## Rattus norvegicus Hebp1 Heme-binding protein 1 [B4F7C7]

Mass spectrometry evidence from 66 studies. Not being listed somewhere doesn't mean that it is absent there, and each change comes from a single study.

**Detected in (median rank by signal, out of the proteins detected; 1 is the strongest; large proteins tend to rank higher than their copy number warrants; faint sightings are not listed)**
* NR8383 cells  no. 530 of 6000 (1 study)
* cerebral cortex  no. 560 of 3900 (1 study)
* medial amygdala  no. 720 of 4500 (1 study)
* brain  no. 800 of 3600 (4 studies, 330 to 910)
* visual cortex  no. 620 of 1900 (1 study)
* nucleus accumbens  no. 1200 of 5900 (2 studies, 600 to 1900)
* cardiomyocytes  no. 1000 of 4000 (3 studies, 800 to 2900)
* frontal cortex  no. 1200 of 5800 (2 studies, 890 to 1600)
* neocortex  no. 940 of 3300 (1 study)
* hippocampus  no. 1100 of 4200 (10 studies, middle half 760 to 1400)
* cardiac fibroblasts  no. 940 of 2800 (1 study)
* atrial cardiomyocytes  no. 1300 of 4400 (1 study)
* submandibular gland  no. 1300 of 4700 (1 study)
* primary hepatocytes  no. 920 of 2200 (1 study)
* liver  no. 1200 of 3500 (9 studies, middle half 910 to 2300)
* RCS cells  no. 1200 of 3400 (1 study)
* thymus  no. 1400 of 3800 (1 study)
* cochlea  no. 1200 of 2000 (1 study)
* lung  no. 2300 of 7600 (2 studies, 1900 to 2700)
* PC12 cells  no. 1800 of 3900 (1 study)
* astrocytes  no. 1800 of 3700 (1 study)
* cerebellum molecular layer  no. 2400 of 5100 (1 study)
* heart left ventricle  no. 2000 of 3300 (2 studies, 1600 to 2300)
* cultured neuronal cells  no. 2700 of 6300 (1 study)
* kidney  no. 2800 of 6500 (2 studies, 2700 to 2800)
* prostate  no. 2100 of 3900 (1 study)
* cerebellar white matter  no. 2400 of 4900 (1 study)
* heart  no. 2400 of 4500 (6 studies, 850 to 4200)
* right ventricle  no. 2600 of 5300 (1 study)
* left ventricle  no. 2700 of 5400 (1 study)
* trigeminal ganglion  no. 2500 of 4800 (1 study)
* bone marrow mesenchymal stromal cells  no. 3200 of 7300 (1 study)
* primitive heart tube  no. 3300 of 7100 (1 study)
* medial prefrontal cortex  no. 2600 of 4500 (1 study)
* spinal cord  no. 3300 of 6700 (2 studies, 3000 to 3500)
* right atrium  no. 3100 of 5700 (1 study)
* cortical neurons  no. 2900 of 4700 (1 study)
* left atrium  no. 3500 of 5600 (1 study)
* heart primordium  no. 4100 of 7200 (1 study)
* neurointermediate lobe of pituitary  no. 4100 of 7400 (2 studies, 3300 to 4900)

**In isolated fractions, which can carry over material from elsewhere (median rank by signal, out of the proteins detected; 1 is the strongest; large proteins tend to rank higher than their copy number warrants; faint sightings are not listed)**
* hippocampus, synaptoneurosomes  no. 400 of 3800 (1 study)
* frontal cortex, synaptosomes  no. 1500 of 6700 (1 study)
* liver, microsomes  no. 1400 of 5400 (1 study)
* L6 myoblasts, membranes  no. 1700 of 6200 (1 study)

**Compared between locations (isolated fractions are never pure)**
* brain vs liver, in Rattus norvegicus: 2.1-fold lower (n=3)
* defect callus with scaffold vs contralateral bone, diabetic rats, 21 days, in femoral bone tissue of rats: 1.4-fold lower (n=4)
* kidney vs liver, in Rattus norvegicus: 3.2-fold lower (n=3)
* left atrium vs left ventricle, in heart tissue of rats: 1.8-fold lower (n=3)